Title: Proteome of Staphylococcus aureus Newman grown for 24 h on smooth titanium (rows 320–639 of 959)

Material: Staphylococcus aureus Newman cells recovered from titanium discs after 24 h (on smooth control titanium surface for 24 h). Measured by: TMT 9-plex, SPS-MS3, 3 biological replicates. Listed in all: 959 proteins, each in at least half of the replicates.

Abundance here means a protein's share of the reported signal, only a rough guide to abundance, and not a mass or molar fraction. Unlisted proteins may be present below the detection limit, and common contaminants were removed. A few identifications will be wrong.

rank	symbol	protein_name	abundance (ppm)
320	NWMN_1831	Ferritin	940
321	capB	Capsular polysaccharide synthesis enzyme CapB	930
322	aroB	3-dehydroquinate synthase	930
323	ddl	D-alanine--D-alanine ligase	920
324	dapA	4-hydroxy-tetrahydrodipicolinate synthase	920
325	capI	Capsular polysaccharide biosynthesis protein CapI	920
326	mtlA	Mannitol-specific IIA component	920
327	prkC	Serine/threonine-protein kinase PrkC	910
328	betA	Oxygen-dependent choline dehydrogenase	910
329	NWMN_1635	Phenylalanine--tRNA ligase beta subunit	900
330	tyrS	Tyrosine--tRNA ligase	900
331	NWMN_0958	Uncharacterized protein	900
332	fbp	Fructose-1,6-bisphosphatase class 3	900
333	NWMN_0258	Uncharacterized protein	900
334	scrB	Sucrose-6-phosphate hydrolase	900
335	lukS	Leukocidin/hemolysin toxin family S subunit	890
336	valS	Valine--tRNA ligase	890
337	capE	Capsular polysaccharide biosynthesis protein CapE	890
338	msrA	Peptide methionine sulfoxide reductase MsrA	890
339	NWMN_2405	Uncharacterized protein	880
340	proS	Proline--tRNA ligase	880
341	relA	GTP pyrophosphokinase	880
342	NWMN_1196	Uncharacterized protein	870
343	NWMN_1102	Uncharacterized protein	870
344	fabD	Malonyl CoA-acyl carrier protein transacylase	870
345	NWMN_0175	Flavohemoprotein	860
346	NWMN_2357	Ferredoxin-dependent glutamate synthase	850
347	fni	Isopentenyl-diphosphate delta-isomerase	850
348	pyrAA	Carbamoyl-phosphate synthase small chain	850
349	pcrA	ATP-dependent DNA helicase	850
350	fmtC	Phosphatidylglycerol lysyltransferase	850
351	murI	Glutamate racemase	850
352	NWMN_1499	Uncharacterized protein	850
353	gpmA	2,3-bisphosphoglycerate-dependent phosphoglycerate mutase	840
354	NWMN_0687	Lipoteichoic acid synthase	840
355	modA	Molybdenum ABC transporter, periplasmic molybdate-binding protein	840
356	rpsH	Small ribosomal subunit protein uS8	840
357	NWMN_2422	D-isomer specific 2-hydroxyacid dehydrogenase family protein	840
358	asd	Aspartate-semialdehyde dehydrogenase	830
359	murB	UDP-N-acetylenolpyruvoylglucosamine reductase	830
360	rplA	Large ribosomal subunit protein uL1	830
361	pfkA	ATP-dependent 6-phosphofructokinase	830
362	oppF	Oligopeptide ABC transporter, ATP-binding protein	820
363	NWMN_0071	Glucose/ribitol dehydrogenase	820
364	NWMN_1423	2-oxoisovalerate dehydrogenase subunit alpha	810
365	NWMN_0737	Uncharacterized protein	800
366	gpsA	Glycerol-3-phosphate dehydrogenase [NAD(P)+]	800
367	rplI	Large ribosomal subunit protein bL9	800
368	rpsJ	Small ribosomal subunit protein uS10	790
369	NWMN_2072	Uncharacterized protein	790
370	mnmG	tRNA uridine 5-carboxymethylaminomethyl modification enzyme MnmG	790
371	glyA	Serine hydroxymethyltransferase	790
372	pyrG	CTP synthase	790
373	NWMN_1434	Proline dipeptidase	770
374	lpl9nm	Staphylococcal tandem lipoprotein	770
375	cobB	NAD-dependent protein deacetylase	770
376	gyrA	DNA gyrase subunit A	770
377	leuS	Leucine--tRNA ligase	760
378	NWMN_0575	Uncharacterized protein	760
379	argR	Arginine repressor	760
380	lipM	Octanoyltransferase LipM	760
381	NWMN_0753	DUF5067 domain-containing protein	760
382	panB	3-methyl-2-oxobutanoate hydroxymethyltransferase	750
383	ipdC	Indole-3-pyruvate decarboxylase	750
384	NWMN_0443	Nucleoid-associated protein NWMN_0443	750
385	NWMN_0332	NADH-dependent FMN reductase	750
386	prfA	Peptide chain release factor 1	750
387	recA	Protein RecA	750
388	NWMN_0854	3-oxoacyl-[acyl-carrier-protein] synthase 2	750
389	lepA	Elongation factor 4	740
390	NWMN_0695	Putative lipid kinase NWMN_0695	740
391	glk	Glucokinase	740
392	rpsT	Small ribosomal subunit protein bS20	740
393	NWMN_0557	Pyridine nucleotide-disulfide oxidoreductase	740
394	sdrE	Serine-aspartate repeat-containing protein E	740
395	gcaD	Bifunctional protein GlmU	730
396	hslO	33 kDa chaperonin	730
397	NWMN_2067	Iron-sulfur cluster carrier protein	730
398	NWMN_2090	Zinc-type alcohol dehydrogenase-like protein	730
399	cinA	Putative competence-damage inducible protein	730
400	ribH	6,7-dimethyl-8-ribityllumazine synthase	730
401	lysA	Diaminopimelate decarboxylase	720
402	NWMN_1215	Uncharacterized protein	720
403	drp35	Lactonase drp35	720
404	rplE	Large ribosomal subunit protein uL5	720
405	sufC	FeS assembly ATPase SufC	710
406	fabH	Beta-ketoacyl-[acyl-carrier-protein] synthase III	710
407	NWMN_0022	Uncharacterized protein	710
408	NWMN_1871	Aspartate transaminase	700
409	secDF	Multifunctional fusion protein	700
410	hepT	Heptaprenyl diphosphate synthase component II	690
411	rplS	Large ribosomal subunit protein bL19	690
412	parC	DNA topoisomerase 4 subunit A	690
413	NWMN_2371	Alkyl hydroperoxide reductase AhpD	690
414	rplR	Large ribosomal subunit protein uL18	680
415	ychF	Ribosome-binding ATPase YchF	680
416	NWMN_0949	Histidine-containing phosphocarrier protein	680
417	grpE	Protein GrpE	680
418	hsdS	Type I restriction modification system, site specificity determination subunit	680
419	rplN	Large ribosomal subunit protein uL14	670
420	mazF	Endoribonuclease MazF	670
421	NWMN_0141	Uncharacterized protein	670
422	NWMN_1679	NERD domain-containing protein	670
423	NWMN_1612	Uncharacterized protein	670
424	NWMN_0972	UPF0637 protein NWMN_0972	660
425	rplJ	Large ribosomal subunit protein uL10	660
426	NWMN_1667	Mannosyl-glycoprotein endo-beta-N-acetylglucosamidase	660
427	thrA	Aspartokinase	660
428	NWMN_1303	ABC transporter ATP-binding protein	650
429	NWMN_0024	Uncharacterized protein	650
430	saeR	Response regulator SaeR	650
431	NWMN_0882	Uncharacterized protein	650
432	NWMN_0718	Uncharacterized protein	650
433	ilvC	Ketol-acid reductoisomerase (NADP(+))	650
434	NWMN_1190	Uncharacterized protein	650
435	polC	DNA polymerase III PolC-type	650
436	NWMN_0919	Aminotransferase	650
437	pyrR	Bifunctional protein PyrR	640
438	proC	Pyrroline-5-carboxylate reductase	640
439	femB	Methicillin resistance expression factor FemB	640
440	NWMN_0387	Uncharacterized protein	640
441	fadA	Acetyl-CoA acetyltransferase homolog	640
442	nadC	Nicotinate phosphoribosyltransferase	640
443	NWMN_2545	Uncharacterized protein	640
444	ribF	Riboflavin biosynthesis protein	630
445	hemH	Ferrochelatase	630
446	codY	Global transcriptional regulator CodY	630
447	hemL2	Glutamate-1-semialdehyde 2,1-aminomutase 2	630
448	cshA	DEAD-box ATP-dependent RNA helicase CshA	630
449	sigB	RNA polymerase sigma factor	630
450	sufD	FeS assembly protein SufD	620
451	NWMN_1213	Glutathione peroxidase	620
452	fadE	Acyl-CoA synthetase FadE homolog	620
453	NWMN_1064	dITP/XTP pyrophosphatase	620
454	pabB	Anthranilate/para-aminobenzoate synthase component I	620
455	NWMN_0335	Uncharacterized protein	620
456	pbpA	Penicillin-binding protein 1	610
457	NWMN_0585	Uncharacterized protein	610
458	sodM	Superoxide dismutase	610
459	purC	Phosphoribosylaminoimidazole-succinocarboxamide synthase	610
460	xseA	Exodeoxyribonuclease 7 large subunit	610
461	NWMN_0774	Uncharacterized protein	610
462	phoP	Alkaline phosphatase synthesis transcriptional regulatory protein	610
463	NWMN_2201	Dehydrogenase family protein	610
464	NWMN_1336	Uncharacterized protein	610
465	accC	Biotin carboxylase subunit of acetyl-CoA carboxylase	600
466	chdC	Coproheme decarboxylase	600
467	clpP	ATP-dependent Clp protease proteolytic subunit	600
468	vraR	DNA-binding response regulator VraR	600
469	uvrA	UvrABC system protein A	600
470	NWMN_0367	Phosphoglycerate mutase family protein	600
471	dltA	D-alanine--D-alanyl carrier protein ligase	600
472	NWMN_1422	2-oxoisovalerate dehydrogenase, E1 component, beta subunit	600
473	NWMN_2185	Iron compound ABC transporter, iron compound-binding protein	600
474	NWMN_2051	Lytic regulatory protein	590
475	NWMN_1187	Uncharacterized protein	590
476	dnaB	Replication initiation and membrane attachment protein	590
477	parE	DNA topoisomerase 4 subunit B	590
478	NWMN_0572	Aldo/keto reductase family protein	590
479	trmFO	Methylenetetrahydrofolate--tRNA-(uracil-5-)-methyltransferase TrmFO	590
480	gpsB	Cell cycle protein GpsB	590
481	NWMN_1636	UPF0354 protein NWMN_1636	580
482	graR	Response regulator protein GraR	580
483	NWMN_2411	Transcriptional regulator MarR family protein	580
484	NWMN_1418	Peptidase M20/M25/M40 family protein	580
485	fruA	Fructose specific permease	580
486	addB	ATP-dependent helicase/deoxyribonuclease subunit B	570
487	NWMN_2078	Ferrichrome ABC transporter lipoprotein	570
488	murE	UDP-N-acetylmuramoyl-L-alanyl-D-glutamate--L-lysine ligase	570
489	murG	UDP-N-acetylglucosamine--N-acetylmuramyl-(pentapeptide) pyrophosphoryl-undecaprenol N-acetylglucosamine transferase	570
490	dnaX	DNA polymerase III subunit gamma/tau	570
491	NWMN_0773	Nitroreductase family protein	570
492	NWMN_1406	Iron uptake regulatory protein	570
493	prfC	Peptide chain release factor 3	570
494	NWMN_2080	Aerobactin biosynthesis IucA/IucC family protein	570
495	arcA	Arginine deiminase	560
496	NWMN_1234	Two-component response regulator	560
497	purH	Bifunctional purine biosynthesis protein PurH	550
498	NWMN_1188	Peptidase M16 family protein	550
499	purD	Phosphoribosylamine--glycine ligase	550
500	hpf	Ribosome hibernation promoting factor	550
501	capO	Capsular polysaccharide biosynthesis protein CapO	550
502	NWMN_1528	Uncharacterized protein	540
503	NWMN_2460	Aminotransferase	540
504	mnaA	UDP-GlcNAc 2-epimerase	540
505	rpmD	Large ribosomal subunit protein uL30	540
506	tdk	Thymidine kinase	540
507	rpsF	Small ribosomal subunit protein bS6	530
508	NWMN_1388	Pyridine nucleotide-disulphide oxidoreductase	530
509	dra	Deoxyribose-phosphate aldolase	530
510	NWMN_2406	DUF2188 domain-containing protein	530
511	NWMN_1333	Phosphotransferase system glucose-specific IIA component	530
512	NWMN_0251	ABC transporter ATP-binding protein	530
513	rplY	50S ribosomal protein L25	530
514	NWMN_2388	Phosphoglucomutase/phosphomannomutase family protein	530
515	NWMN_2054	Haloacid dehalogenase-like hydrolase	520
516	fadD	Acyl-CoA dehydrogenase FadD homolog	520
517	mnmE	tRNA modification GTPase MnmE	520
518	addA	ATP-dependent helicase/nuclease subunit A	520
519	murD	UDP-N-acetylmuramoylalanine--D-glutamate ligase	520
520	NWMN_2484	Uncharacterized protein	520
521	NWMN_0881	Enoyl-[acyl-carrier-protein] reductase	510
522	rpi	Ribose-5-phosphate isomerase A	510
523	rsmG	Ribosomal RNA small subunit methyltransferase G	510
524	NWMN_1812	Phage repressor	510
525	glcT	Protein GlcT	510
526	cspC	Cold-shock protein CSD family protein	510
527	rplX	Large ribosomal subunit protein uL24	510
528	groES	Co-chaperonin GroES	500
529	NWMN_1430	Uncharacterized protein	490
530	NWMN_0638	Probable transcriptional regulatory protein NWMN_0638	490
531	thrC	Threonine synthase	490
532	NWMN_0331	Luciferase-like monooxygenase	490
533	ldh1	L-lactate dehydrogenase 1	490
534	rpsD	Small ribosomal subunit protein uS4	480
535	NWMN_0229	Uncharacterized protein	480
536	NWMN_1637	Thioredoxin homolog	480
537	NWMN_0050	67 kDa Myosin-crossreactive streptococcal antigen homolog	480
538	pabC	4-amino-4-deoxychorismate lyase	480
539	NWMN_0521	Hydrolase, haloacid dehalogenase-like protein	480
540	sbi	Immunoglobulin-binding protein Sbi	480
541	NWMN_1341	Uncharacterized protein	480
542	NWMN_0976	Uncharacterized protein	480
543	NWMN_2313	Amino acid ABC transporter, amino acid-binding protein	470
544	trpS	Tryptophan--tRNA ligase	470
545	NWMN_0685	Uncharacterized protein	470
546	dltC	D-alanyl carrier protein	470
547	recN	DNA repair protein RecN	470
548	scdA	Iron-sulfur cluster repair protein ScdA	460
549	dtd	D-aminoacyl-tRNA deacylase	460
550	NWMN_0249	5'-nucleotidase, lipoprotein e(P4) family protein	460
551	cap5A	Capsular polysaccharide type 5 biosynthesis protein cap5A	460
552	dapB	4-hydroxy-tetrahydrodipicolinate reductase	460
553	NWMN_2282	Pyridoxamine 5'-phosphate oxidase N-terminal domain-containing protein	460
554	NWMN_1354	Uncharacterized protein	450
555	purM	Phosphoribosylformylglycinamidine cyclo-ligase	450
556	accB	Biotin carboxyl carrier protein of acetyl-CoA carboxylase	450
557	recR	Recombination protein RecR	450
558	NWMN_2045	Uncharacterized protein	450
559	lacD	Tagatose 1,6-diphosphate aldolase	450
560	rplW	Large ribosomal subunit protein uL23	450
561	NWMN_0192	Glycosyl transferase group 2 family protein	450
562	NWMN_0782	Lipoprotein	440
563	NWMN_0809	Type II NADH:quinone oxidoreductase	440
564	ruvA	Holliday junction branch migration complex subunit RuvA	440
565	rplO	Large ribosomal subunit protein uL15	440
566	rpsQ	Small ribosomal subunit protein uS17	430
567	NWMN_2037	Peptidase M20 domain-containing protein 2	420
568	hutU	Urocanate hydratase	420
569	pyrF	Orotidine 5'-phosphate decarboxylase	420
570	NWMN_1734	Cmp binding factor 1	420
571	NWMN_2596	N-acetyltransferase family protein	420
572	NWMN_0178	Uncharacterized protein	410
573	NWMN_0948	Uncharacterized protein	410
574	yabA	Replication initiation control protein YabA	410
575	NWMN_1086	Acetyltransferase, GNAT family protein	410
576	pyrH	Uridylate kinase	410
577	NWMN_1722	Hydrolase ydeN	410
578	NWMN_0874	Uncharacterized protein	410
579	NWMN_2230	Peptidase M20/M25/M40 family protein	410
580	pdf1	Peptide deformylase	400
581	mnmA	tRNA-specific 2-thiouridylase MnmA	400
582	NWMN_0905	Uncharacterized protein	400
583	NWMN_0592	Site-specific recombinase	400
584	thiM	Hydroxyethylthiazole kinase	400
585	ndk	Nucleoside diphosphate kinase	400
586	NWMN_0369	Uncharacterized protein	390
587	NWMN_2053	SAP domain protein	390
588	nadK	NAD kinase	390
589	rlmH	Ribosomal RNA large subunit methyltransferase H	390
590	crtN	4,4'-diapophytoene desaturase (4,4'-diaponeurosporene-forming)	390
591	NWMN_0494	Putative TrmH family tRNA/rRNA methyltransferase	390
592	NWMN_0035	LysR family regulatory protein	390
593	NWMN_1153	Ribosome biogenesis GTPase A	390
594	nanA	N-acetylneuraminate lyase	390
595	topA	DNA topoisomerase 1	380
596	NWMN_1477	Uncharacterized protein	380
597	NWMN_2331	Glycerate kinase	380
598	NWMN_0993	Uncharacterized protein	380
599	NWMN_1048	SpoU rRNA Methylase family protein	380
600	int	Integrase	380
601	NWMN_0777	Uncharacterized protein	380
602	NWMN_1197	Uncharacterized protein	380
603	NWMN_0527	Glycosyl transferase, group 1 family protein	380
604	NWMN_1571	MutT/nudix family protein	380
605	NWMN_0460	Uncharacterized protein	380
606	metK	S-adenosylmethionine synthase	380
607	sufS	Cysteine desulfurase	370
608	NWMN_1265	Uncharacterized protein	370
609	NWMN_2554	Uncharacterized protein	370
610	rplM	Large ribosomal subunit protein uL13	370
611	rpsK	Small ribosomal subunit protein uS11	370
612	rho	Transcription termination factor Rho	370
613	NWMN_1449	Metallo-beta-lactamase superfamily protein	370
614	NWMN_1317	TelA-like protein	370
615	NWMN_0281	Phage PVL protein	370
616	comEB	Competence protein ComEB required for DNA binding and uptake	360
617	rnc	Ribonuclease 3	360
618	mfd	Transcription-repair-coupling factor	360
619	isaB	Immunodominant antigen B	360
620	NWMN_0121	Formate dehydrogenase	360
621	hslU	ATP-dependent protease ATPase subunit HslU	360
622	rpoD	DNA-dependent DNA polymerase beta chain	360
623	plsX	Phosphate acyltransferase	360
624	NWMN_0649	Cytokinin riboside 5'-monophosphate phosphoribohydrolase	360
625	cysE	Serine acetyltransferase	360
626	mvaA	3-hydroxy-3-methylglutaryl coenzyme A reductase	350
627	mutS	DNA mismatch repair protein MutS	350
628	NWMN_0119	Uncharacterized protein	350
629	NWMN_1495	bis(5'-nucleosyl)-tetraphosphatase (symmetrical)	350
630	NWMN_2386	Uncharacterized protein	350
631	esxC	Type VII secretion system extracellular protein C	350
632	isdI	Heme oxygenase (staphylobilin-producing) 2	350
633	ebhB	Extracellular matrix-binding protein EbhB	350
634	NWMN_0470	Polyribonucleotide nucleotidyltransferase	350
635	NWMN_2239	Aldose 1-epimerase	350
636	NWMN_1462	GTP cyclohydrolase 1 type 2 homolog	340
637	ilvA	L-threonine dehydratase catabolic TdcB	340
638	NWMN_0581	Iron compound ABC transporter, iron compound-binding protein	340
639	folP	Dihydropteroate synthase	340